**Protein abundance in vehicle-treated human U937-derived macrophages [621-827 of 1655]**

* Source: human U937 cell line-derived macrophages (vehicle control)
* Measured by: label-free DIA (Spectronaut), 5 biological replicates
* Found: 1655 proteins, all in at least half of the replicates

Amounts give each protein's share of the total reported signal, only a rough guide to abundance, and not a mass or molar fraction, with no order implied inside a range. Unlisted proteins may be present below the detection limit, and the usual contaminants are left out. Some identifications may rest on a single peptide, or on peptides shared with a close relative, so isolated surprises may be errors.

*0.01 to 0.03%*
* AASDHPPT L-aminoadipate-semialdehyde dehydrogenase-phosphopantetheinyl transferase [Q9NRN7]
* ABCB10 ATP-binding cassette sub-family B member 10, mitochondrial [Q9NRK6]
* ABR Active breakpoint cluster region-related protein [A0A0D9SGD7]
* ACIN1 Apoptotic chromatin condensation inducer in the nucleus [E7EQT4]
* ADI1 Acireductone dioxygenase [Q9BV57]
* AFG3L2 Mitochondrial inner membrane m-AAA protease component AFG3L2 [Q9Y4W6]
* AIFM1 Apoptosis-inducing factor 1, mitochondrial [E9PMA0]
* AP1G1 AP-1 complex subunit gamma-1 [O43747]
* APEH Acylamino-acid-releasing enzyme [C9JIF9]
* ARCN1 Archain 1, isoform CRA_a [B0YIW6]
* ARL8B ADP-ribosylation factor-like protein 8B [Q9NVJ2]
* ARPC4-TTLL3 Actin-related protein 2/3 complex subunit 4 [F8WCF6]
* ASH2L Set1/Ash2 histone methyltransferase complex subunit ASH2 [F5H8F7]
* ATL2 Atlastin-2 [Q8NHH9]
* ATP1A1 Sodium/potassium-transporting ATPase subunit alpha-1 [P05023]
* ATP2A2 Sarcoplasmic/endoplasmic reticulum calcium ATPase 2 [A0A0C4DH86]
* ATP6AP2 Renin receptor [A0A1B0GTB0]
* ATP6V1H ATPase, H+ transporting, lysosomal 50/57kDa, V1 subunit H, isoform CRA_c [G3V126]
* BAX Apoptosis regulator BAX [H0YA56]
* BAZ1B Tyrosine-protein kinase BAZ1B [Q9UIG0]
* BCL2L13 Bcl-2-like protein 13 [A0A087WX97]
* BUB3 Mitotic checkpoint protein BUB3 [J3QT28]
* BYSL Bystin [Q13895]
* BZW2 Basic leucine zipper and W2 domain-containing protein 2 [B5MCE7]
* C5orf51 UPF0600 protein C5orf51 [A0A0C4DGW6]
* CALU Calumenin [O43852]
* CAMK1 Calcium/calmodulin-dependent protein kinase type 1 [C9JES6]
* CAPN2 Calpain-2 catalytic subunit [P17655]
* CARS Cysteine--tRNA ligase, cytoplasmic [B4DKY1]
* CBX5 Chromobox protein homolog 5 [P45973]
* CHD5 Chromodomain-helicase-DNA-binding protein 5 [Q8TDI0]
* COLGALT1 Procollagen galactosyltransferase 1 [Q8NBJ5]
* COMMD3 COMM domain-containing protein 3 [Q9UBI1]
* COMMD9 COMM domain-containing protein 9 [Q9P000]
* COPA Coatomer subunit alpha [P53621]
* COPB1 Coatomer subunit beta [E9PP73]
* COPG1 Coatomer subunit gamma-1 [Q9Y678]
* CPSF1 Cleavage and polyadenylation specificity factor subunit 1 [Q10570]
* CPT2 Carnitine O-palmitoyltransferase 2, mitochondrial [A0A1B0GTB8]
* CUL5 Cullin-5 [Q93034]
* CYFIP1 Cytoplasmic FMR1-interacting protein 1 [Q7L576]
* DCTN1 Dynactin subunit 1 [E7EX90]
* DDX19A ATP-dependent RNA helicase DDX19A [H3BP36]
* DDX46 Probable ATP-dependent RNA helicase DDX46 [A0A0C4DG89]
* DERA Deoxyribose-phosphate aldolase [E9PPM8]
* DHRS7 Dehydrogenase/reductase SDR family member 7 [A0A087X0Z7]
* DIAPH1 Protein diaphanous homolog 1 [A0A0G2JH68]
* DMXL2 DmX-like protein 2 [Q8TDJ6]
* DNAAF5 Dynein assembly factor 5, axonemal [H0Y650]
* DNAJC8 DnaJ homolog subfamily C member 8 [O75937]
* DNM1L Dynamin-1-like protein [O00429]
* DNM2 Dynamin-2 [P50570]
* DPP3 Dipeptidyl peptidase 3 [G3V180]
* DRAP1 Dr1-associated corepressor [C9JCC6]
* E9PAM4 Phosphatidylinositol 4-kinase type 2
* ECH1 Delta(3,5)-Delta(2,4)-dienoyl-CoA isomerase, mitochondrial [M0R248]
* ECPAS Proteasome adapter and scaffold protein ECM29 [J3KN16]
* EEF1E1-BLOC1S5 EEF1E1-BLOC1S5 readthrough (NMD candidate) [C9J1V9]
* EFHD2 EF-hand domain-containing protein D2 [Q96C19]
* EHD4 EH domain-containing protein 4 [Q9H223]
* EIF2AK2 Interferon-induced, double-stranded RNA-activated protein kinase [P19525]
* EIF3CL Eukaryotic translation initiation factor 3 subunit C-like protein [B5ME19]
* EIF3K Eukaryotic translation initiation factor 3 subunit K [Q9UBQ5]
* EIF4A2 Eukaryotic initiation factor 4A-II [E7EQG2]
* EIF4G1 Eukaryotic translation initiation factor 4 gamma 1 [E7EUU4]
* ELOVL5 Elongation of very long chain fatty acids protein [A0A0A0MTI6]
* EMC1 ER membrane protein complex subunit 1 [Q8N766]
* EXOSC4 Exosome complex component RRP41 [E9PPI9]
* FAF1 FAS-associated factor 1 [Q9UNN5]
* FAM96B Mitotic spindle-associated MMXD complex subunit MIP18 [H3BNV7]
* FBP1 Fructose-1,6-bisphosphatase 1 [P09467]
* FBXO7 F-box only protein 7 [Q9Y3I1]
* FLOT1 Flotillin-1 [A0A140T974]
* G3BP1 Ras GTPase-activating protein-binding protein 1 [Q13283]
* GAA Lysosomal alpha-glucosidase [P10253]
* GALE UDP-glucose 4-epimerase [Q14376]
* GANAB Neutral alpha-glucosidase AB [E9PKU7]
* GPX1 Glutathione peroxidase [A0A087WUQ6]
* H1-4 Histone H1.4 [P10412]
* HCK Tyrosine-protein kinase [F6SF04]
* HDAC1 Histone deacetylase 1 [Q13547]
* HDDC3 Guanosine-3',5'-bis(diphosphate) 3'-pyrophosphohydrolase MESH1 [H0YNP9]
* HECTD3 E3 ubiquitin-protein ligase HECTD3 [Q5T447]
* HM13 Signal peptide peptidase [Q8TCT9]
* HMOX1 Heme oxygenase 1 [B1AHA8]
* HSDL2 Hydroxysteroid dehydrogenase-like protein 2 [Q6YN16]
* HSPA1B Heat shock 70 kDa protein 1B [A0A0G2JIW1]
* HTRA2 Serine protease HTRA2, mitochondrial [A0A0C4DG44]
* IARS2 Isoleucine--tRNA ligase, mitochondrial [Q9NSE4]
* ICAM3 Intercellular adhesion molecule 3 [K7ERN2]
* IGF2BP3 Insulin-like growth factor 2 mRNA-binding protein 3 [O00425]
* IL4I1 L-amino-acid oxidase [Q96RQ9]
* ITGB5 Integrin beta [H7C580]
* LNPEP Leucyl-cystinyl aminopeptidase [Q9UIQ6]
* LPCAT1 Lysophosphatidylcholine acyltransferase 1 [A0A0G2JQ62]
* LYAR Cell growth-regulating nucleolar protein [Q9NX58]
* MARS Methionine--tRNA ligase, cytoplasmic [H0YHV5]
* MBD3 Methyl-CpG-binding domain protein 3 [A0A087WT34]
* MCCC2 Methylcrotonoyl-CoA carboxylase beta chain, mitochondrial [Q9HCC0]
* MCM2 DNA helicase [H0Y8E6]
* MCM6 DNA replication licensing factor MCM6 [Q14566]
* ME2 Malic enzyme [A0A1W2PPH1]
* MMS19 MMS19 nucleotide excision repair protein homolog [Q5T454]
* MOGS Mannosyl-oligosaccharide glucosidase [Q13724]
* MPDU1 Mannose-P-dolichol utilization defect 1 isoform 2 [I3L295]
* MPG DNA-3-methyladenine glycosylase [A2IDA3]
* MT-CO2 Cytochrome c oxidase subunit 2 [P00403]
* MTA1 Metastasis-associated protein MTA1 [E7ESY4]
* NCAPG Condensin complex subunit 3 [Q9BPX3]
* NCF4 Neutrophil cytosol factor 4 [Q15080]
* NDUFA13 NADH dehydrogenase [ubiquinone] 1 alpha subcomplex subunit 13 [Q9P0J0]
* NEDD4 E3 ubiquitin-protein ligase NEDD4 [H0Y8H4]
* NGDN Neuroguidin [Q8NEJ9]
* NIT2 Omega-amidase NIT2 [H7C579]
* NRBP1 Nuclear receptor-binding protein [F8W6G1]
* NSF Vesicle-fusing ATPase [I3L0N3]
* NUCB1 Nucleobindin-1 [H7BZI1]
* NUCB2 Nucleobindin 2, isoform CRA_b [A0A087WSV8]
* NUDT1 Oxidized purine nucleoside triphosphate hydrolase [P36639]
* NUP210 Nuclear pore membrane glycoprotein 210 [Q8TEM1]
* NUP93 Nuclear pore complex protein Nup93 [H3BVG0]
* OAT Ornithine aminotransferase, mitochondrial [P04181]
* OSBPL8 Oxysterol-binding protein-related protein 8 [Q9BZF1]
* OSTC Oligosaccharyltransferase complex subunit OSTC [A0A087WUD3]
* P3H1 Prolyl 3-hydroxylase 1 [Q32P28]
* P4HA1 Prolyl 4-hydroxylase subunit alpha-1 [P13674]
* PAFAH1B3 Platelet-activating factor acetylhydrolase IB subunit gamma [M0R389]
* PAPSS1 Bifunctional 3'-phosphoadenosine 5'-phosphosulfate synthase 1 [O43252]
* PARP1 Poly [ADP-ribose] polymerase 1 [P09874]
* PAXBP1 PAX3- and PAX7-binding protein 1 [Q9Y5B6]
* PBDC1 Protein PBDC1 [Q9BVG4]
* PCMT1 Protein-L-isoaspartate O-methyltransferase [A0A0A0MRJ6]
* PDCD11 Protein RRP5 homolog [Q14690]
* PDCD5 Programmed cell death protein 5 [K7EQA1]
* PDE12 2',5'-phosphodiesterase 12 [F6T1Q0]
* PDHA1 Pyruvate dehydrogenase E1 component subunit alpha, somatic form, mitochondrial [P08559]
* PHC2 Polyhomeotic-like protein 2 [A0A0A0MSI2]
* PKN1 Serine/threonine-protein kinase N1 [Q16512]
* PLEC Plectin [Q15149]
* PLOD3 Multifunctional procollagen lysine hydroxylase and glycosyltransferase LH3 [O60568]
* POR NADPH--cytochrome P450 reductase [P16435]
* PPA1 Inorganic pyrophosphatase [Q15181]
* PPCDC Phosphopantothenoylcysteine decarboxylase [Q96CD2]
* PPP1R18 PPP1R18 [A0A0G2JHC2]
* PSAP Prosaposin [C9JIZ6]
* PSME3 Proteasome activator complex subunit 3 [P61289]
* PSMF1 Proteasome inhibitor PI31 subunit [Q5QPM7]
* PSMG1 Proteasome assembly chaperone 1 [F8WBH7]
* PTPN12 Tyrosine-protein phosphatase [H0YC15]
* QARS Glutamine--tRNA ligase [A0A0U1RQC3]
* RAB4B HCG1995540, isoform CRA_b [Q6PIK3]
* RHOA Transforming protein RhoA [C9JNR4]
* RNPEP Aminopeptidase B [A6NKB8]
* ROCK1 Rho-associated protein kinase 1 [A0A0U1RQV4]
* RPA1 Replication protein A 70 kDa DNA-binding subunit [P27694]
* RPS6KA1 Ribosomal protein S6 kinase alpha-1 [E9PAN7]
* RPS6KA3 Ribosomal protein S6 kinase alpha-3 [P51812]
* RPSA 40S ribosomal protein SA [A0A0C4DG17]
* RTCA RNA 3'-terminal phosphate cyclase [O00442]
* RTN4 Reticulon [F8W914]
* RUFY1 RUN and FYVE domain-containing protein 1 [H0Y9Y8]
* SCPEP1 Retinoid-inducible serine carboxypeptidase [Q9HB40]
* SEC11A Signal peptidase complex catalytic subunit SEC11 [H0YNG3]
* SERPINB6 Serpin B6 [A0A024QZX5]
* SF3B1 Splicing factor 3B subunit 1 [O75533]
* SIRT2 NAD-dependent protein deacetylase sirtuin-2 [A0A087WYM3]
* SLC25A13 Electrogenic aspartate/glutamate antiporter SLC25A13, mitochondrial [Q9UJS0]
* SLC25A40 Mitochondrial glutathione transporter SLC25A40 [Q8TBP6]
* SLC2A3 Solute carrier family 2, facilitated glucose transporter member 3 [P11169]
* SMARCE1 SWI/SNF-related matrix-associated actin-dependent regulator of chromatin subfamily E member 1 [B4DGM3]
* SNRNP200 U5 small nuclear ribonucleoprotein 200 kDa helicase [O75643]
* SNX1 Sorting nexin-1 [Q13596]
* SPTAN1 Spectrin alpha chain, non-erythrocytic 1 [A0A0D9SF54]
* SRPK1 SRSF protein kinase 1 [H3BLV9]
* SRSF4 Serine/arginine-rich-splicing factor 4 [A0A0D9SEM4]
* ST13 Hsc70-interacting protein [F6VDH7]
* STAG2 Cohesin subunit SA-2 [Q8N3U4]
* STK10 Serine/threonine-protein kinase 10 [O94804]
* STT3A Dolichyl-diphosphooligosaccharide--protein glycosyltransferase subunit STT3A [P46977]
* STT3B Dolichyl-diphosphooligosaccharide--protein glycosyltransferase subunit STT3B [Q8TCJ2]
* SUCLG2 Succinate--CoA ligase [E9PDQ8]
* SUN2 SUN domain-containing protein 2 [Q9UH99]
* TAF15 TATA-binding protein-associated factor 2N [A0A075B7D9]
* TBC1D5 TBC1 domain family member 5 [C9J3F6]
* TCERG1 Transcription elongation regulator 1 [O14776]
* THOC3 THO complex subunit 3 [D6RGZ2]
* THOP1 Thimet oligopeptidase [K7EMU4]
* TMEM128 Transmembrane protein 128 [Q5BJH2]
* TMEM41A Transmembrane protein 41A [F8WDE2]
* TMEM43 Transmembrane protein 43 [Q9BTV4]
* TMX2 Thioredoxin-related transmembrane protein 2 [Q9Y320]
* TOP2B DNA topoisomerase 2 [E9PCY5]
* TTLL12 Tubulin--tyrosine ligase-like protein 12 [Q14166]
* UBE2N Ubiquitin-conjugating enzyme E2 N [F8VQQ8]
* UGGT1 UDP-glucose:glycoprotein glucosyltransferase 1 [Q9NYU2]
* UMPS Uridine 5'-monophosphate synthase [E9PFD2]
* UPF1 Regulator of nonsense transcripts 1 [Q92900]
* UQCR10 Cytochrome b-c1 complex subunit 9 [Q9UDW1]
* USO1 General vesicular transport factor p115 [O60763]
* USP15 Ubiquitin carboxyl-terminal hydrolase 15 [Q9Y4E8]
* UTP15 U3 small nucleolar RNA-associated protein 15 homolog [H0Y8P4]
* VARS Valine--tRNA ligase [A0A140T936]
* VASP Vasodilator-stimulated phosphoprotein [P50552]
* VPS16 Vacuolar protein sorting-associated protein 16 homolog [Q9H269]
* WDR11 WD repeat-containing protein 11 [Q9BZH6]
* WDR77 Methylosome protein 50 [H0Y711]
* YY1 Transcriptional repressor protein YY1 [H0YJV7]